**Mus musculus Abhd15 Protein ABHD15**

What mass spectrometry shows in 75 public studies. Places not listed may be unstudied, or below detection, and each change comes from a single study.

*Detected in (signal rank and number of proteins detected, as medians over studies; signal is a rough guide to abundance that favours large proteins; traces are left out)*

• MIN6 cells	rank 970 of 8300 (1 study)
• gonadal white adipocytes	rank 1300 of 7600 (1 study)
• adipose tissue	rank 1300 of 6500 (1 study)
• epididymal white adipose tissue	rank 1600 of 6700 (2 studies, 1300 to 1800)
• gonadal adipose tissue	rank 1600 of 6400 (1 study)
• visceral adipose tissue	rank 2000 of 8700 (1 study)
• pancreatic islets	rank 2300 of 7200 (4 studies, 1600 to 3300)
• subcutaneous adipose tissue	rank 2100 of 6200 (2 studies, 1800 to 2500)
• microglia	rank 2300 of 6300 (7 studies, 1600 to 3900)
• brown adipose tissue	rank 2000 of 4700 (7 studies, 1100 to 2800)
• subcutaneous white adipose tissue	rank 2400 of 6100 (3 studies, 1800 to 2800)
• cultured microglia	rank 2900 of 7000 (1 study)
• hepatocytes	rank 3500 of 7100 (2 studies, 3300 to 3700)
• liver	rank 3200 of 5800 (39 studies, middle half 2700 to 3600)
• liver-recruited macrophages	rank 3100 of 4600 (1 study)
• γδT17 cells	rank 3600 of 6100 (1 study)
• CD8 T cells	rank 4000 of 6900 (3 studies, 3900 to 4000)
• spinal cord macrophages	rank 4500 of 8400 (1 study)

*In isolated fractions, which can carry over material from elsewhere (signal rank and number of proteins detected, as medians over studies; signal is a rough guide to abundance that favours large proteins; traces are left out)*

• adipocytes, extracellular vesicles	rank 330 of 1800 (1 study)

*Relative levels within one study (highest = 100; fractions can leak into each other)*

• microglia 100, cultured microglia 32
• liver 100, kidney 23, brain 21
• gonadal adipose tissue 100, subcutaneous white adipose tissue 77, liver 23

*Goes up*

• LPS plus dexamethasone vs LPS alone (24 h) [bone marrow-derived macrophages differentiated in vitro with M-CSF from C57BL/6J mice]: 2.5x (n=4)
• NPLC0393 vs no NPLC0393, both with CCl4 [liver of male C57BL/6 mice]: 1.3x (n=3)
• 4 weeks vs 1 week of age [liver of C57BL/6J mice]: 1.6x (n=10)
• IL-4 and IL-33 vs untreated [cultured primary mouse mast cells]: 1.5x (n=4)

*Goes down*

• obese vs lean mice, ultracentrifugation-isolated AdEVs [adipocyte-derived extracellular vesicles from epididymal white adipose tissue of male C57BL/6J mice, isolated by ultracentrifugation]: 1.6x (n=4)
• obese vs lean mice, SEC-isolated AdEVs [adipocyte-derived extracellular vesicles from epididymal white adipose tissue of male C57BL/6J mice, isolated by size-exclusion chromatography]: 2.5x (n=4)
• Compound 27 Elovl1 inhibitor (7 days) vs vehicle [membrane fraction of bone marrow cells from INR leukemic mice co-cultured with bone marrow endothelial cells]: 2.5x (n=3)
• medium from Atg7 knockout adipocytes vs medium from wild type adipocytes, both on high-fat diet [medium conditioned for 24 h by gonadal white adipose tissue adipocytes from high-fat-diet-fed mice]: 3.1x (n=4)
• CCl4 vs olive oil control [liver of male C57BL/6 mice]: 1.4x (n=3)
• liver-specific Lonp1 knockout vs wild type [liver of mice]: 1.8x (n=3)
• APP NL-G-F knock-in vs wild type, 12 months old [CD11b-positive microglia isolated from cerebrum of mice]: 2.6x (n=3)
• high-fat diet vs control diet [visceral white adipose tissue of adult male C57BL/6 mice]: 1.6x (n=6)

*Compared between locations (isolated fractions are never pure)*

• kidney vs liver, ZT7 [Mus musculus nuclear extract]: quantified only in Liver ZT7 (n=3)
• kidney vs liver, ZT10 [Mus musculus nuclear extract]: quantified only in Liver ZT10 (n=3)
• liver vs brain [Mus musculus]: 4.8x higher (n=2)
• lung vs liver, ZT7 [Mus musculus nuclear extract]: quantified only in Liver ZT7 (n=3)

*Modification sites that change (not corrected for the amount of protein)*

• S425 phosphorylation (Q5F2F2): BCNU and auranofin (2 h) vs untreated, both stimulated with insulin [3T3-L1 adipocytes differentiated in culture from fibroblasts]: 1.6x lower (n=4)
• S425 phosphorylation (Q5F2F2): insulin stimulation vs no insulin, both untreated [3T3-L1 adipocytes differentiated in culture from fibroblasts]: 6.5x higher (n=4)
• S425 phosphorylation (Q5F2F2): insulin (100 nM, 10 min) vs no insulin, in control cells [mouse 3T3-L1 adipocytes differentiated in culture]: 9x higher (n=6)
• S425 phosphorylation (Q5F2F2): insulin (100 nM, 10 min) vs no insulin, in chronic insulin-treated cells [mouse 3T3-L1 adipocytes differentiated in culture]: 5.4x higher (n=4)
• S425 phosphorylation (Q5F2F2): insulin (100 nM, 10 min) vs no insulin, in dexamethasone-treated cells [mouse 3T3-L1 adipocytes differentiated in culture]: 12x higher (n=4)
• S425 phosphorylation (Q5F2F2): insulin (100 nM, 10 min) vs no insulin, in TNF-treated cells [mouse 3T3-L1 adipocytes differentiated in culture]: 7x higher (n=4); this study has 5 more such comparisons
• S425 phosphorylation (Q5F2F2): long-acting glucagon analogue vs vehicle, chow diet [liver of mice]: 3x higher (n=4)
• S425 phosphorylation (Q5F2F2): norepinephrine (30 min) vs untreated [isolated pancreatic islets of mice]: 1.4x lower (n=3)
• T424 phosphorylation (Q5F2F2): norepinephrine (30 min) vs untreated [isolated pancreatic islets of mice]: 1.5x lower (n=3)